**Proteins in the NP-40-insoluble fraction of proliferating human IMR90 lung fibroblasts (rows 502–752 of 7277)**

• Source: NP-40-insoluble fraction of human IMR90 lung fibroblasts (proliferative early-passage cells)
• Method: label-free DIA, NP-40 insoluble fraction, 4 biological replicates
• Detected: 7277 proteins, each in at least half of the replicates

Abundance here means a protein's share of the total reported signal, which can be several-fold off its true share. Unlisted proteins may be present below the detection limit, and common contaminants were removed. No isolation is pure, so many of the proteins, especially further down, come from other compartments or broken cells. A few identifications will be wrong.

Large ribosomal subunit protein eL34 (RPL34): 0.043%, usual location: cytoplasm and cytosol; Catenin alpha-2 (CTNNA2): 0.043%, usual location: cell membrane and cytoplasm; DNA topoisomerase 1 (TOP1): 0.043%, usual location: nucleus and nucleolus; Neutral alpha-glucosidase AB (GANAB): 0.043%, usual location: endoplasmic reticulum and Golgi; cAMP-dependent protein kinase type I-alpha regulatory subunit (PRKAR1A): 0.043%, usual location: cell membrane; Keratin, type II cytoskeletal 7 (KRT7): 0.043%, usual location: cytoplasm; Coronin-2B (CORO2B): 0.043%, usual location: cytoplasm and cytoskeleton; Protein S100-A10 (S100A10): 0.043%; DNA-directed RNA polymerases I, II, and III subunit RPABC1 (POLR2E): 0.043%, usual location: nucleus and nucleolus; THO complex subunit 4 (ALYREF): 0.042%, usual location: nucleus and cytoplasm; V-type proton ATPase subunit E 1 (ATP6V1E1): 0.042%, usual location: apical cell membrane and cytoplasmic vesicle; Signal recognition particle subunit SRP68 (SRP68): 0.042%, usual location: cytoplasm and nucleus; Alpha-centractin (ACTR1A): 0.042%, usual location: cytoplasm and cytoskeleton; Exportin-1 (XPO1): 0.042%, usual location: cytoplasm and nucleus; Vacuolar protein sorting-associated protein 26A (VPS26A): 0.042%, usual location: cytoplasm and endosome membrane; Electron transfer flavoprotein subunit beta (ETFB): 0.042%, usual location: mitochondrion; Rho guanine nucleotide exchange factor 2 (ARHGEF2): 0.042%; Nuclear mitotic apparatus protein 1 (NUMA1): 0.042%, usual location: nucleus and nucleoplasm; Guanine nucleotide-binding protein subunit beta-4 (GNB4): 0.042%; Histone H1.10 (H1-10): 0.042%, usual location: nucleus and chromosome; 26S proteasome non-ATPase regulatory subunit 11 (PSMD11): 0.042%, usual location: nucleus and cytoplasm; Stalled ribosome sensor GCN1 (GCN1): 0.042%, usual location: cytoplasm; Alpha-crystallin B chain (CRYAB): 0.042%, usual location: cytoplasm and nucleus; Sorcin (SRI): 0.042%, usual location: cytoplasm and sarcoplasmic reticulum membrane.
Splicing factor 3B subunit 3 (SF3B3): 0.042%, usual location: nucleus; Stress-70 protein, mitochondrial (HSPA9): 0.042%, usual location: mitochondrion and nucleus; Growth hormone-inducible transmembrane protein (GHITM): 0.042%, usual location: mitochondrion; Eukaryotic translation initiation factor 4 gamma 2 (EIF4G2): 0.042%; Interleukin-7 receptor subunit alpha (IL7R): 0.042%, usual location: cell membrane and secreted; CD151 antigen (CD151): 0.042%, usual location: cell membrane; Vacuolar protein sorting-associated protein 72 homolog (VPS72): 0.042%, usual location: nucleus; Protein FAM186A (FAM186A): 0.041%, found in 3 of 4; Coactosin-like protein (COTL1): 0.041%, usual location: cytoplasm and cytoskeleton; Insulin-like growth factor 2 mRNA-binding protein 2 (IGF2BP2): 0.041%, usual location: nucleus and cytoplasm; SH3 domain-binding protein 4 (SH3BP4): 0.041%, usual location: membrane and clathrin-coated pit; Tyrosine-protein kinase CSK (CSK): 0.041%, usual location: cytoplasm and cell membrane; V-type proton ATPase subunit d 2 (ATP6V0D2): 0.041%, found in 3 of 4; Flotillin-2 (FLOT2): 0.041%, usual location: cell membrane and membrane; Leucine-rich repeat-containing protein 59 (LRRC59): 0.041%, usual location: microsome membrane and endoplasmic reticulum; Mas-related G-protein coupled receptor member F (MRGPRF): 0.041%, usual location: cell membrane; Aspartyl/asparaginyl beta-hydroxylase (ASPH): 0.041%, usual location: endoplasmic reticulum and sarcoplasmic reticulum membrane; DNA replication licensing factor MCM6 (MCM6): 0.041%, usual location: nucleus and chromosome; Heterogeneous nuclear ribonucleoprotein Q (SYNCRIP): 0.041%, usual location: cytoplasm and microsome; Double-stranded RNA-specific adenosine deaminase (ADAR): 0.041%, usual location: cytoplasm and nucleus; Histone H1.0 (H1-0): 0.041%, usual location: nucleus and chromosome; 3-ketoacyl-CoA thiolase, mitochondrial (ACAA2): 0.041%, usual location: mitochondrion; Dol-P-Man:Man(5)GlcNAc(2)-PP-Dol alpha-1,3-mannosyltransferase (ALG3): 0.041%, usual location: endoplasmic reticulum; Retinol dehydrogenase 11 (RDH11): 0.041%, usual location: endoplasmic reticulum.
CKLF-like MARVEL transmembrane domain-containing protein 6 (CMTM6): 0.04%, usual location: cell membrane and early endosome membrane; T-complex protein 1 subunit eta (CCT7): 0.04%, usual location: cytoplasm; Vesicle transport protein GOT1B (GOLT1B): 0.04%, usual location: Golgi; Large ribosomal subunit protein mL63 (MRPL57): 0.04%, usual location: mitochondrion; Mitochondrial import receptor subunit TOM40 homolog (TOMM40): 0.04%, usual location: mitochondrion; Endoplasmic reticulum-Golgi intermediate compartment protein 1 (ERGIC1): 0.04%, usual location: endoplasmic reticulum and Golgi; Leucine--tRNA ligase, cytoplasmic (LARS1): 0.04%, usual location: cytoplasm; RNA-binding protein 3 (RBM3): 0.04%, usual location: nucleus and cytoplasm; Nucleolar RNA helicase 2 (DDX21): 0.04%, usual location: nucleus and nucleolus; Proline-, glutamic acid- and leucine-rich protein 1 (PELP1): 0.04%, usual location: nucleus and nucleolus; GTP-binding protein 4 (GTPBP4): 0.04%, usual location: nucleus and nucleolus; Importin subunit alpha-1 (KPNA2): 0.04%, usual location: cytoplasm and nucleus; RNA-binding protein PNO1 (PNO1): 0.04%, usual location: nucleus and nucleolus; Flap endonuclease 1 (FEN1): 0.04%, usual location: nucleus and nucleolus; Coatomer subunit epsilon (COPE): 0.04%, usual location: cytoplasm and Golgi; Tubulin-folding cofactor B (TBCB): 0.04%, usual location: cytoplasm and cytoskeleton; Interferon gamma receptor 1 (IFNGR1): 0.04%, usual location: cell membrane; Dehydrogenase/reductase SDR family member 7 (DHRS7): 0.04%, usual location: endoplasmic reticulum; Heat shock protein beta-6 (HSPB6): 0.039%, usual location: cytoplasm and nucleus; ATPase family AAA domain-containing protein 3A (ATAD3A): 0.039%, usual location: mitochondrion; Transitional endoplasmic reticulum ATPase (VCP): 0.039%, usual location: cytoplasm and cytosol; Spermine synthase (SMS): 0.039%; Beta-2-syntrophin (SNTB2): 0.039%, usual location: membrane and cytoplasmic vesicle; PDZ and LIM domain protein 4 (PDLIM4): 0.039%, usual location: cytoplasm and cytoskeleton.
MICOS complex subunit MIC60 (IMMT): 0.039%, usual location: mitochondrion; Ribosome biogenesis protein BRX1 homolog (BRIX1): 0.039%, usual location: nucleus and nucleolus; DNA replication licensing factor MCM3 (MCM3): 0.039%, usual location: nucleus and chromosome; Vacuolar protein sorting-associated protein 35 (VPS35): 0.039%, usual location: cytoplasm and membrane; Importin subunit alpha-4 (KPNA3): 0.039%, usual location: cytoplasm and nucleus; Nucleolar protein 56 (NOP56): 0.038%, usual location: nucleus and nucleolus; ATP synthase F(1) complex subunit gamma, mitochondrial (ATP5F1C): 0.038%, usual location: mitochondrion; 14-3-3 protein epsilon (YWHAE): 0.038%, usual location: nucleus and cytoplasm; X-ray repair cross-complementing protein 6 (XRCC6): 0.038%, usual location: nucleus and chromosome; RRP12-like protein (RRP12): 0.038%, usual location: nucleus and nucleolus; Myoferlin (MYOF): 0.038%, usual location: cell membrane and nucleus; Protein transport protein Sec24D (SEC24D): 0.038%, usual location: cytoplasmic vesicle and copii-coated vesicle membrane; Spermidine synthase (SRM): 0.038%; Cytosolic acyl coenzyme A thioester hydrolase (ACOT7): 0.038%, usual location: cytoplasm and cytosol; Sorting and assembly machinery component 50 homolog (SAMM50): 0.038%, usual location: mitochondrion and cytoplasm; Interferon-induced, double-stranded RNA-activated protein kinase (EIF2AK2): 0.038%, usual location: cytoplasm and nucleus; Vesicle-associated membrane protein-associated protein B/C (VAPB): 0.037%, usual location: endoplasmic reticulum; Alpha-enolase (ENO1): 0.037%, usual location: cytoplasm and cell membrane; Eukaryotic translation initiation factor 4E (EIF4E): 0.037%, usual location: cytoplasm and p-body; Charged multivesicular body protein 1b (CHMP1B): 0.037%, usual location: cytoplasm and cytosol; Signal recognition particle receptor subunit beta (SRPRB): 0.037%, usual location: endoplasmic reticulum; ATP synthase F(0) complex subunit e, mitochondrial (ATP5ME): 0.037%, usual location: mitochondrion; Basigin (BSG): 0.037%, usual location: melanosome and cell membrane; Clathrin light chain B (CLTB): 0.037%, usual location: cytoplasmic vesicle membrane and membrane.
Thioredoxin reductase 1, cytoplasmic (TXNRD1): 0.037%, usual location: cytoplasm and nucleus; Thymidylate kinase (DTYMK): 0.037%; Mitochondrial import receptor subunit TOM34 (TOMM34): 0.037%, usual location: cytoplasm and mitochondrion; Pre-mRNA-processing-splicing factor 8 (PRPF8): 0.037%, usual location: nucleus; Fermitin family homolog 2 (FERMT2): 0.037%, usual location: cytoplasm and cell cortex; Cytochrome c oxidase subunit NDUFA4 (NDUFA4): 0.037%, usual location: mitochondrion; Large ribosomal subunit protein mL43 (MRPL43): 0.037%, usual location: mitochondrion; Signal recognition particle subunit SRP54 (SRP54): 0.037%, usual location: nucleus and cytoplasm; Glutaminase kidney isoform, mitochondrial (GLS): 0.037%, usual location: mitochondrion and cytoplasm; Lysosomal-associated transmembrane protein 4A (LAPTM4A): 0.037%, usual location: endomembrane system; U2 small nuclear ribonucleoprotein A' (SNRPA1): 0.037%, usual location: nucleus; Protein disulfide-isomerase A3 (PDIA3): 0.037%, usual location: endoplasmic reticulum and melanosome; SPARC (SPARC): 0.036%, usual location: secreted and extracellular space; Adenosylhomocysteinase (AHCY): 0.036%, usual location: cytoplasm and melanosome; Dedicator of cytokinesis protein 8 (DOCK8): 0.036%, found in 3 of 4, usual location: cytoplasm and cell membrane; Persulfide dioxygenase ETHE1, mitochondrial (ETHE1): 0.036%, usual location: cytoplasm and nucleus; Vesicle-associated membrane protein-associated protein A (VAPA): 0.036%, usual location: endoplasmic reticulum and cell membrane; FACT complex subunit SPT16 (SUPT16H): 0.036%, usual location: nucleus and chromosome; Mitochondrial import inner membrane translocase subunit TIM50 (TIMM50): 0.036%, usual location: mitochondrion and nucleus; Zinc finger matrin-type protein 2 (ZMAT2): 0.036%, usual location: nucleus; Testin (TES): 0.036%, usual location: cytoplasm and cell junction; 26S proteasome regulatory subunit 6B (PSMC4): 0.036%, usual location: cytoplasm and nucleus; Protein transport protein Sec24C (SEC24C): 0.036%, usual location: cytoplasmic vesicle and copii-coated vesicle membrane; Actin filament-associated protein 1 (AFAP1): 0.036%, usual location: cytoplasm and cytoskeleton.
3-beta-hydroxysteroid-Delta(8),Delta(7)-isomerase (EBP): 0.036%, usual location: endoplasmic reticulum and nucleus; Rap1 GTPase-GDP dissociation stimulator 1 (RAP1GDS1): 0.036%, usual location: cytoplasm and cytosol; Sorbitol dehydrogenase (SORD): 0.036%, usual location: mitochondrion and cell projection; Protein MAK16 homolog (MAK16): 0.036%, usual location: nucleus and nucleolus; Peptidyl-prolyl cis-trans isomerase C (PPIC): 0.035%, usual location: cytoplasm; Proteasome subunit beta type-5 (PSMB5): 0.035%, usual location: cytoplasm and nucleus; Bifunctional 3'-phosphoadenosine 5'-phosphosulfate synthase 2 (PAPSS2): 0.035%; NADH dehydrogenase [ubiquinone] 1 alpha subcomplex assembly factor 3 (NDUFAF3): 0.035%, usual location: nucleus and mitochondrion; Sideroflexin-1 (SFXN1): 0.035%, usual location: mitochondrion; Cytochrome c oxidase subunit 5A, mitochondrial (COX5A): 0.035%, usual location: mitochondrion; Large ribosomal subunit protein bL33m (MRPL33): 0.035%, usual location: mitochondrion; ADP-ribosylation factor 5 (ARF5): 0.035%, usual location: Golgi and cytoplasm; Chromatin target of PRMT1 protein (CHTOP): 0.035%, usual location: nucleus and nucleolus; RNA-binding protein RO60 (RO60): 0.035%, usual location: cytoplasm; Plasminogen activator inhibitor 1 (SERPINE1): 0.035%, usual location: secreted; Collagen alpha-1(XII) chain (COL12A1): 0.035%, usual location: secreted and extracellular space; V-type proton ATPase subunit d 1 (ATP6V0D1): 0.035%, usual location: membrane and lysosome; Ceramide synthase 2 (CERS2): 0.035%, usual location: endoplasmic reticulum; Basement membrane-specific heparan sulfate proteoglycan core protein (HSPG2): 0.035%, usual location: secreted and extracellular space; SRA stem-loop-interacting RNA-binding protein, mitochondrial (SLIRP): 0.035%, usual location: mitochondrion and nucleus; ATP synthase peripheral stalk subunit OSCP, mitochondrial (ATP5PO): 0.035%, usual location: mitochondrion; CTP synthase 1 (CTPS1): 0.035%, usual location: cytoplasm and cytosol; Ras-related protein Rab-10 (RAB10): 0.035%, usual location: cytoplasmic vesicle membrane and Golgi; Pyrroline-5-carboxylate reductase 2 (PYCR2): 0.035%, usual location: cytoplasm and mitochondrion.
Ribosome production factor 2 homolog (RPF2): 0.034%, usual location: nucleus and nucleolus; 28S rRNA (cytosine(4447)-C(5))-methyltransferase (NOP2): 0.034%, usual location: nucleus and nucleolus; Threonine--tRNA ligase 1, cytoplasmic (TARS1): 0.034%, usual location: cytoplasm; Transmembrane emp24 domain-containing protein 5 (TMED5): 0.034%, usual location: endoplasmic reticulum and Golgi; Caspase recruitment domain-containing protein 19 (CARD19): 0.034%, usual location: nucleus and endoplasmic reticulum; Cytochrome c oxidase subunit 4 isoform 1, mitochondrial (COX4I1): 0.034%, usual location: mitochondrion; Myosin-10 (MYH10): 0.034%, usual location: cell projection and lamellipodium; Cell cycle and apoptosis regulator protein 2 (CCAR2): 0.034%, usual location: nucleus and cytoplasm; Heterogeneous nuclear ribonucleoprotein R (HNRNPR): 0.034%, usual location: nucleus and microsome; Poly [ADP-ribose] polymerase 1 (PARP1): 0.034%, usual location: chromosome and nucleus; Spectrin beta chain, non-erythrocytic 1 (SPTBN1): 0.034%, usual location: cytoplasm and cytoskeleton; Sigma non-opioid intracellular receptor 1 (SIGMAR1): 0.034%, usual location: nucleus and cytoplasmic vesicle; Calcium-regulated heat-stable protein 1 (CARHSP1): 0.034%, usual location: cytoplasm and p-body; Protein transport protein Sec31A (SEC31A): 0.034%; Lamina-associated polypeptide 2, isoform alpha (TMPO): 0.034%, usual location: nucleus and chromosome; Peroxisomal multifunctional enzyme type 2 (HSD17B4): 0.034%, usual location: peroxisome; ATP-binding cassette sub-family F member 2 (ABCF2): 0.034%; E3 ubiquitin-protein ligase makorin-2 (MKRN2): 0.034%, usual location: cytoplasm and nucleus; Rho-related GTP-binding protein RhoG (RHOG): 0.034%, usual location: cell membrane; Spectrin alpha chain, non-erythrocytic 1 (SPTAN1): 0.034%, usual location: cytoplasm and cytoskeleton; Thioredoxin domain-containing protein 5 (TXNDC5): 0.034%, usual location: endoplasmic reticulum; Large ribosomal subunit protein uL15 (RPL27A): 0.034%, usual location: cytoplasm; Actin, cytoplasmic 2 (ACTG1): 0.034%; Transmembrane emp24 domain-containing protein 2 (TMED2): 0.034%, usual location: cytoplasmic vesicle membrane and cytoplasmic vesicle.
Dolichyl-diphosphooligosaccharide--protein glycosyltransferase subunit MAGT1 (MAGT1): 0.034%, usual location: cell membrane and endoplasmic reticulum; Heterochromatin protein 1-binding protein 3 (HP1BP3): 0.034%, usual location: nucleus and chromosome; Elongin-B (ELOB): 0.033%, usual location: nucleus; NADH dehydrogenase [ubiquinone] 1 alpha subcomplex subunit 10, mitochondrial (NDUFA10): 0.033%, usual location: mitochondrion; Neuroblast differentiation-associated protein AHNAK (AHNAK): 0.033%, usual location: nucleus; Transforming protein RhoA (RHOA): 0.033%, usual location: cell membrane and cytoplasm; Kinesin-1 heavy chain (KIF5B): 0.033%, usual location: cytoplasm and cytoskeleton; 26S proteasome non-ATPase regulatory subunit 12 (PSMD12): 0.033%; Protein DEK (DEK): 0.033%, usual location: nucleus; Heterogeneous nuclear ribonucleoprotein H2 (HNRNPH2): 0.033%, usual location: nucleus and nucleoplasm; Protein-lysine 6-oxidase (LOX): 0.033%, usual location: secreted and extracellular space; Nuclear pore complex protein Nup155 (NUP155): 0.033%, usual location: nucleus and nuclear pore complex; NADH dehydrogenase [ubiquinone] 1 alpha subcomplex subunit 11 (NDUFA11): 0.033%, usual location: mitochondrion; Eukaryotic translation initiation factor 3 subunit I (EIF3I): 0.033%, usual location: cytoplasm; Protein cholesin (CHLSN): 0.033%, usual location: secreted; Protein transport protein Sec23A (SEC23A): 0.033%, usual location: cytoplasmic vesicle and copii-coated vesicle membrane; Thioredoxin domain-containing protein 9 (TXNDC9): 0.033%, usual location: cytoplasm and nucleus; L-lactate dehydrogenase A chain (LDHA): 0.033%, usual location: cytoplasm; Matrix metalloproteinase-14 (MMP14): 0.033%, usual location: cell membrane and melanosome; 26S proteasome non-ATPase regulatory subunit 7 (PSMD7): 0.033%; Histone acetyltransferase type B catalytic subunit (HAT1): 0.033%, usual location: nucleus and mitochondrion; Phostensin (PPP1R18): 0.033%, usual location: cytoplasm and cytoskeleton; Putative RNA-binding protein Luc7-like 2 (LUC7L2): 0.033%, usual location: nucleus and nucleoplasm; Gem-associated protein 7 (GEMIN7): 0.033%, usual location: nucleus and nucleoplasm.
Signal peptidase complex catalytic subunit SEC11A (SEC11A): 0.033%, usual location: endoplasmic reticulum; Isocitrate dehydrogenase [NAD] subunit gamma, mitochondrial (IDH3G): 0.033%, usual location: mitochondrion; Dynactin subunit 1 (DCTN1): 0.033%, usual location: cytoplasm and cytoskeleton; F-actin-capping protein subunit beta (CAPZB): 0.033%, usual location: cytoplasm and cytoskeleton; Lysyl oxidase homolog 2 (LOXL2): 0.033%, usual location: secreted and extracellular space; Ribosome biogenesis protein BOP1 (BOP1): 0.033%, usual location: nucleus and nucleolus; Succinate--CoA ligase [ADP-forming] subunit beta, mitochondrial (SUCLA2): 0.032%, usual location: mitochondrion; ER lumen protein-retaining receptor 3 (KDELR3): 0.032%, usual location: endoplasmic reticulum and Golgi; KH domain-containing, RNA-binding, signal transduction-associated protein 1 (KHDRBS1): 0.032%, usual location: nucleus and cytoplasm; Inhibitor of nuclear factor kappa-B kinase-interacting protein (IKBIP): 0.032%, usual location: endoplasmic reticulum; Cysteine and glycine-rich protein 2 (CSRP2): 0.032%, usual location: nucleus; Constitutive coactivator of PPAR-gamma-like protein 1 (FAM120A): 0.032%, usual location: cytoplasm and cell membrane; Collagen alpha-2(I) chain (COL1A2): 0.032%, usual location: secreted and extracellular space; Small ribosomal subunit protein uS15m (MRPS15): 0.032%, usual location: mitochondrion; 14-3-3 protein gamma (YWHAG): 0.032%, usual location: cytoplasm and cytosol; Src substrate cortactin (CTTN): 0.032%, usual location: cytoplasm and cytoskeleton; Large ribosomal subunit protein mL46 (MRPL46): 0.032%, usual location: mitochondrion; Vesicle-fusing ATPase (NSF): 0.032%, usual location: cytoplasm; HLA class I histocompatibility antigen, B alpha chain (HLA-B): 0.032%, usual location: cell membrane and endoplasmic reticulum; Protein SGT1 homolog (SUGT1): 0.032%, usual location: cytoplasm and nucleus; Methionine--tRNA ligase, cytoplasmic (MARS1): 0.032%, usual location: cytoplasm and cytosol; Asparagine synthetase [glutamine-hydrolyzing] (ASNS): 0.032%; Eukaryotic translation initiation factor 3 subunit L (EIF3L): 0.032%, usual location: cytoplasm; Extended synaptotagmin-1 (ESYT1): 0.032%, usual location: endoplasmic reticulum and cell membrane.
Flotillin-1 (FLOT1): 0.031%, usual location: cell membrane and endosome; Ribonucleoside-diphosphate reductase large subunit (RRM1): 0.031%, usual location: cytoplasm; Integrin-linked kinase-associated serine/threonine phosphatase 2C (ILKAP): 0.031%, usual location: cytoplasm; Chondroitin sulfate proteoglycan 4 (CSPG4): 0.031%, usual location: cell membrane and apical cell membrane; Sorting nexin-17 (SNX17): 0.031%, usual location: cytoplasm and early endosome; SUMO-activating enzyme subunit 1 (SAE1): 0.031%, usual location: nucleus; Serine palmitoyltransferase 1 (SPTLC1): 0.031%, usual location: endoplasmic reticulum; Hsp90 co-chaperone Cdc37 (CDC37): 0.031%, usual location: cytoplasm; Ras-related protein Rab-34 (RAB34): 0.031%, usual location: cytoplasm and Golgi; Pyrroline-5-carboxylate reductase 1, mitochondrial (PYCR1): 0.031%, usual location: mitochondrion; Dynactin subunit 3 (DCTN3): 0.031%, usual location: cytoplasm and cytoskeleton; Large ribosomal subunit protein bL19m (MRPL19): 0.031%, usual location: mitochondrion; 26S proteasome non-ATPase regulatory subunit 8 (PSMD8): 0.031%; Pyruvate dehydrogenase E1 component subunit alpha, somatic form, mitochondrial (PDHA1): 0.031%, usual location: mitochondrion; NADH dehydrogenase [ubiquinone] 1 alpha subcomplex subunit 13 (NDUFA13): 0.031%, usual location: mitochondrion and nucleus; Protein ZNRD2 (ZNRD2): 0.031%, usual location: cytoplasm; Serine/threonine-protein kinase OSR1 (OXSR1): 0.031%, usual location: cytoplasm; AP-1 complex subunit mu-1 (AP1M1): 0.031%, usual location: Golgi and cytoplasmic vesicle; COP9 signalosome complex subunit 6 (COPS6): 0.031%, usual location: nucleus and cytoplasm; Actin-related protein 3 (ACTR3): 0.031%, usual location: cytoplasm and cytoskeleton; Nucleoside diphosphate kinase A (NME1): 0.031%, usual location: cytoplasm and nucleus; ATP-binding cassette sub-family D member 3 (ABCD3): 0.031%, usual location: peroxisome; Proteasome subunit alpha type-4 (PSMA4): 0.031%, usual location: cytoplasm and nucleus; Eukaryotic translation initiation factor 3 subunit K (EIF3K): 0.031%, usual location: nucleus and cytoplasm.
Spliceosome-associated protein CWC15 homolog (CWC15): 0.031%, usual location: nucleus; Ataxin-10 (ATXN10): 0.031%, usual location: cytoplasm and perinuclear region; Ras-related protein Rab-6A (RAB6A): 0.031%, usual location: Golgi and cytoplasmic vesicle; Cation-independent mannose-6-phosphate receptor (IGF2R): 0.031%, usual location: Golgi and endosome membrane; Myeloid-associated differentiation marker (MYADM): 0.031%, usual location: membrane; Zinc finger Ran-binding domain-containing protein 2 (ZRANB2): 0.031%, usual location: nucleus; Ras-related C3 botulinum toxin substrate 2 (RAC2): 0.031%, usual location: cytoplasm; Actin-related protein 2/3 complex subunit 5-like protein (ARPC5L): 0.031%, usual location: cytoplasm and cytoskeleton; Discoidin domain-containing receptor 2 (DDR2): 0.031%, usual location: cell membrane; RNA-binding protein FXR1 (FXR1): 0.031%; Phospholipase A-2-activating protein (PLAA): 0.031%, usual location: nucleus and cytoplasm.